== SOX13 (Transcription factor SOX-13), Homo sapiens ==

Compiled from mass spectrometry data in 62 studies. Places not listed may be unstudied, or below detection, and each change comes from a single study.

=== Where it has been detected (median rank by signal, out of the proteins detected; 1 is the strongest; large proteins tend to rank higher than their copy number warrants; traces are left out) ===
  embryoid bodies: no. 1600 of 7200 (1 study)
  HepG2 cells: no. 2500 of 7900 (4 studies, 980 to 4500)
  SK-MEL-28 cells: no. 4200 of 11000 (1 study)
  SW620 cells: no. 4000 of 7200 (2 studies, 2700 to 5300)
  HaCaT cells: no. 4100 of 7500 (2 studies, 3700 to 4600)
  embryonic stem cells: no. 4900 of 8900 (3 studies, 4000 to 6000)
  hESC-derived organoids: no. 4500 of 7200 (1 study)
  Huh7 cells: no. 4800 of 8200 (3 studies, 2300 to 7400)
  BT-20 cells: no. 4800 of 8100 (1 study)
  induced pluripotent stem cells: no. 4800 of 7800 (5 studies, 1900 to 5200)
  MCF7 cells: no. 5000 of 8600 (2 studies)
  trophectoderm-like cells: no. 5100 of 8600 (1 study)
  foreskin fibroblasts: no. 4800 of 7200 (1 study)
  K029A cells: no. 4600 of 6600 (1 study)
  U-87 MG cells: no. 4900 of 7400 (1 study)
  HAP1 cells: no. 5300 of 8300 (2 studies, 4000 to 6500)
  MDA-MB-231 cells: no. 5400 of 8600 (2 studies, 5100 to 5700)
  MDA-MB-468 cells: no. 6100 of 11000 (1 study)
  iPSC-derived cardiomyocytes: no. 6700 of 11000 (1 study)
  D283 Med cells: no. 6500 of 9600 (1 study)
  HCT116 cells: no. 7200 of 11000 (1 study)
  LS180 cells: no. 7300 of 11000 (1 study)
  1321N1 cells: no. 7600 of 11000 (1 study)
  HEK293 cells: no. 7600 of 11000 (1 study)

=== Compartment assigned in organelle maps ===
  nucleus: NCI-H1568 cells, NCI-H1975 cells, NCI-H2009 cells, NCI-H727 cells

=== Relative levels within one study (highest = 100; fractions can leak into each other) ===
  esophagus cancer cell lines 100, pancreas cancer cell lines 95, skin cancer cell lines 93, bone cancer cell lines 92, down to haematopoietic and lymphoid cancer cell lines 15
  SK-BR-3 cells 100, HCC1937 cells 53, HCC1954 cells 53, HCC1569 cells 47, down to HCC1187 cells 30
  T47D cells 100, BT-20 cells 93, HCC1419 cells 79, CAL-51 cells 77, down to HCC38 cells 45
  MDA-MB-453 cells 100, SUM185PE cells 89, HCC1937 cells 80, MDA-MB-468 cells 70, down to MDA-MB-231 cells 51
  embryoid bodies 100, induced pluripotent stem cells 83, foreskin fibroblasts 21
  induced pluripotent stem cells 100, HT-29 cells 32, RKO cells 9
  MOLT-17 cells 100, MOLT-16 cells 68, HAL-01 cells 67, 697 cells 64, down to SUP-B15 cells 10
  HepG2 cells 100, Hep3B cells 66, PLC/PRF/5 cells 61, Huh7 cells 57, down to PH5CM-LTb1 cells 6

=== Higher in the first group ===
  vemurafenib (24 h) vs untreated — human A375 melanoma cells — 1.7x (n=3)
  influenza A virus infection (18 h) vs mock — human A549 cells — 1.9x (n=3)
  Sendai virus (8 h) vs uninfected — human fibroblast cells — 1.6x (n=2)
  CB093 (24 h) vs DMSO — human HCT-116 colon cancer cells — 1.8x (n=4)
  MLN4924 (2 µM, 24 h) vs DMSO — human HEK293T cells — quantified only in MLN4924 24 h (n=3)
  MLN4924 vs DMSO in complete medium — human HEK293T cells — 2.3x (n=4)
  MLN4924 vs DMSO in cysteine-free medium — human HEK293T cells — 1.9x (n=4)
  large cell neuroendocrine carcinoma vs adenocarcinoma — early-stage non-small cell lung cancer tumours — 1.6x (n=10)
  SW620 vs SW480 cells — human SW620 colorectal adenocarcinoma cells vs human SW480 colorectal adenocarcinoma cells — 1.6x (n=3)

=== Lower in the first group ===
  riboflavin-deficient vs 1 µM riboflavin medium, 144 h — human A375 melanoma cells — 1.6x (n=5)
  cortical organoids (IDMA medium) vs undifferentiated iPSCs — 10-week cortical organoids differentiated from human induced pluripotent stem cells vs human induced pluripotent stem cells (UCLiOO017-A-1 line) — quantified only in iPSC (n=3)
  covalent PIN1 inhibitor CL41 vs DMSO — cultured human cells — 1.3x (n=2)
  covalent PIN1 inhibitor CL71 vs DMSO — cultured human cells — 1.5x (n=2)
  vaccinia virus 18 h vs 18 h mock — human HFFF-TERT fibroblasts — 1.8x (n=3)
  induced hepatocytes vs iPSCs, both control — induced hepatocytes differentiated from human iPSCs in culture vs human induced pluripotent stem cells — quantified only in iPSC control (n=5)
  Ngn2-induced neurons (18 days) vs hiPSCs — human hiPSC-derived Ngn2-induced neurons vs human hiPSCs — quantified only in hiPSC (n=2)
  day 7 of neuronal induction vs undifferentiated iPSCs — human iPSC-derived cells carrying doxycycline-inducible NGN2, cultured feeder-free — quantified only in iPSC (n=3)
  day 14 of neuronal induction vs undifferentiated iPSCs — human iPSC-derived cells carrying doxycycline-inducible NGN2, cultured feeder-free — 3.6x (n=3)
  day 17 of differentiation vs day 0 — human induced pluripotent stem cells differentiated into keratinocytes in culture — 2.8x (n=5)
  day 3 of neuronal differentiation vs undifferentiated iPSCs — human KOLF2.1J iPSCs differentiated into neurons in culture — 7.4x (n=5)
  day 7 of neuronal differentiation vs undifferentiated iPSCs — human KOLF2.1J iPSCs differentiated into neurons in culture — 6.3x (n=5)
  day 10 of neuronal differentiation vs undifferentiated iPSCs — human KOLF2.1J iPSCs differentiated into neurons in culture — 7.1x (n=5)
  day 14 of neuronal differentiation vs undifferentiated iPSCs — human KOLF2.1J iPSCs differentiated into neurons in culture — 13x (n=5); this study has 2 more such comparisons
  day 4 of differentiation vs day 0 iPSCs — human Ff-I01 iPSCs differentiated into hepatocyte-like cells in 2D culture — 2.4x (n=2)
  day 7 of differentiation vs day 0 iPSCs — human Ff-I01 iPSCs differentiated into hepatocyte-like cells in 2D culture — 3.7x (n=3)
  day 9 of differentiation vs day 0 iPSCs — human Ff-I01 iPSCs differentiated into hepatocyte-like cells in 2D culture — 2.7x (n=3)
  day 11 of differentiation vs day 0 iPSCs — human Ff-I01 iPSCs differentiated into hepatocyte-like cells in 2D culture — 1.7x (n=3); this study has 3 more such comparisons
  chronic BRAF-inhibitor resistant vs parental, both DMSO-treated — human K029A melanoma cells — 2.2x (n=3)
  tamoxifen-resistant (TAMR) vs parental, both serum-starved and unstimulated — human MCF7 breast cancer cells — 3.3x (n=3)
  palbociclib (7 days) vs DMSO, in serum-containing medium — human MDA-MB-231 breast cancer cells — 1.3x (n=2)
  palbociclib (7 days) vs DMSO, serum-free medium for the last 24 h — human MDA-MB-231 breast cancer cells — 1.5x (n=3)
  IFN-γ (48 h) vs no IFN-γ, both with negative control siRNA — human NCI-H1944 lung adenocarcinoma cells — 1.4x (n=3)
  compound T (48 h) vs DMSO — human NCI-H660 cells — 1.7x (n=3)
  vvDD-IL2 vaccinia virus infection vs mock — human PANC-1 pancreatic carcinoma cells — 1.4x (n=4)
  RMC-7977 (168 h) vs DMSO — human PANC-1 pancreatic cancer cells — 1.6x (n=3)
  day 59 duct-like organoids vs day 13 pancreatic progenitors — pancreatic cells differentiated in vitro from human embryonic stem cell line HUES8 — 1.6x (n=3)
  day 18 vs day 0 of neuronal induction, 2D culture — human ReNcell neural stem cells differentiated into neurons — 1.5x (n=2)
  10-fold excess cysteine vs complete medium (24 h) — human SKBR3 cells — 1.7x (n=3)
  temozolomide for 6 days vs untreated — human U251 glioblastoma cells under continuous temozolomide treatment — 1.6x (n=5)
  temozolomide for 10 days vs untreated — human U251 glioblastoma cells under continuous temozolomide treatment — 2x (n=5)
  temozolomide for 13 days vs untreated — human U251 glioblastoma cells under continuous temozolomide treatment — 1.8x (n=5)

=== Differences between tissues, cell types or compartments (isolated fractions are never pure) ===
  fibroblasts vs iPSCs — Homo sapiens — 3.8x lower (n=3)
  HepG2 cells vs PH5CH hepatocytes — Homo sapiens — 3.5x higher (n=3)
  HT-29 cells vs iPSCs — Homo sapiens — 3.1x lower (n=3)
  RKO cells vs iPSCs — Homo sapiens — 11x lower (n=3)

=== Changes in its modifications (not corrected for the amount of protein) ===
  S310 phosphorylation (Q9UN79): hypoxia and glucose deprivation vs normoxia and glucose-replete — human 5637 bladder cancer cells — quantified only in 5637 normoxia (n=3)
  S310 phosphorylation (Q9UN79): 10% serum (10 min) vs untreated — human cardiac myocytes (HCM) in culture — 2x higher (n=4)
  S310 phosphorylation (Q9UN79): vvDD-IL2 vaccinia virus infection vs mock — human PANC-1 pancreatic carcinoma cells — 1.8x lower (n=4)
  S310 phosphorylation (Q9UN79): 10 µM L41 (72 h) vs untreated — human U251 glioblastoma cells — 2.1x higher (n=4)
  S335 phosphorylation (Q9UN79): cisplatin for 24 h vs untreated, V5 control cells — human OVCAR5 ovarian cancer cells — 1.7x lower (n=4)
  S335 phosphorylation (Q9UN79): cisplatin for 24 h vs untreated, V5-CT45 cells — human OVCAR5 ovarian cancer cells — 2.3x lower (n=4)
  S335 phosphorylation (Q9UN79): vvDD-IL2 vaccinia virus infection vs mock — human PANC-1 pancreatic carcinoma cells — 2.7x lower (n=4)
  S386 phosphorylation (Q9UN79): MRTX1257 (24 h) vs DMSO — human NCI-H358 lung cancer cells — 1.7x lower (n=4)
  S386 phosphorylation (Q9UN79): vvDD-IL2 vaccinia virus infection vs mock — human PANC-1 pancreatic carcinoma cells — 2.9x lower (n=4)
  S386 phosphorylation (Q9UN79): copanlisib (24 h) vs vehicle control (24 h) — human pancreatic ductal adenocarcinoma cells — 1.9x lower (n=3)
  S386 phosphorylation (Q9UN79): copanlisib plus subasumstat (24 h) vs vehicle control (24 h) — human pancreatic ductal adenocarcinoma cells — 1.6x lower (n=3)
  S386 phosphorylation (Q9UN79): MRTX1257 (24 h) vs DMSO — human SW837 colorectal cancer cells — 1.7x lower (n=4)
  S98 phosphorylation (Q9UN79): 10% serum (10 min) vs untreated — human HepG2 cells — 32x lower (n=4)